# Intracellular metabolites in human BT-474 breast cancer cells after 5 µM rotenone versus vehicle

Rotenone, a natural isoflavonoid, inhibits mitochondrial complex I and so impairs respiration and NADH oxidation. BT-474 breast cancer cells were treated with 5 µM rotenone or DMSO vehicle for 24 h. Intracellular polar metabolites were then measured by targeted HILIC tandem mass spectrometry.

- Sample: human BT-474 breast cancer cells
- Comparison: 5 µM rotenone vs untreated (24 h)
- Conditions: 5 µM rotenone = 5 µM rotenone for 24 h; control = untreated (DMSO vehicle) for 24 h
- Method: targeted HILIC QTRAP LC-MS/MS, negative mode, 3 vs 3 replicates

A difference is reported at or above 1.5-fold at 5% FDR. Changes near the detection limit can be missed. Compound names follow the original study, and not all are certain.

Of 74 compounds compared, 17 were higher and 21 lower in “5 µM rotenone” than in “control”.

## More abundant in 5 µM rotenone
4-Aminobenzoic acid: 5.9-fold, 3/3 agree; Lactic acid: 4.8-fold, 3/3 agree; Lysine: 4.7-fold, 3/3 agree; Citrulline: 3.3-fold, 3/3 agree; NADH: 3-fold, 3/3 agree; Cystine: 2.8-fold, 3/3 agree; Lauroyl-CoA: 2.5-fold, 3/3 agree; Arginine: 2.2-fold, 3/3 agree; Valine: 2-fold, 3/3 agree; Phenylalanine: 1.9-fold, 3/3 agree; Propionic acid: 1.8-fold, 3/3 agree; Leucine: 1.7-fold, 3/3 agree; Histidine: 1.7-fold, 3/3 agree; Tryptophan: 1.7-fold, 3/3 agree; Threonine: 1.6-fold, 3/3 agree; Tyrosine: 1.6-fold, 3/3 agree; Isoleucine: 1.6-fold, 3/3 agree.

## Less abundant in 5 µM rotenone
Succinic acid: 30-fold, 3/3 agree; Succinyl-CoA: 28-fold, 3/3 agree; Oxaloacetic acid: 19-fold, 3/3 agree; 2-Oxoglutaric acid: 14-fold, 3/3 agree; Propionyl-CoA: 9.7-fold, 3/3 agree; Malonyl-CoA: 4.5-fold, 3/3 agree; Palmitoyl-CoA: 2.5-fold, 3/3 agree; Fumaric acid: 2.5-fold, 3/3 agree; Oleoyl-CoA: 2.3-fold, 3/3 agree; Butyryl-CoA: 2.2-fold, 3/3 agree; Malic acid: 2.1-fold, 3/3 agree; Aspartic acid: 2-fold, 3/3 agree; NAD+: 1.8-fold, 3/3 agree; Pantothenic acid: 1.8-fold, 3/3 agree; myo-Inositol: 1.7-fold, 3/3 agree; Glutamic acid: 1.7-fold, 3/3 agree; Palmitoleoyl-CoA: 1.6-fold, 3/3 agree; Taurine: 1.6-fold, 3/3 agree; Asparagine: 1.6-fold, 3/3 agree; FAD: 1.6-fold, 3/3 agree; Butyric acid: 1.5-fold, 3/3 agree.

Succinate is 30-fold lower and propionyl-CoA nearly 10-fold lower, alongside losses of other TCA cycle intermediates and most acyl-CoAs, although lauroyl-CoA rises. Lactate, lysine and citrulline rise between 3- and 5-fold.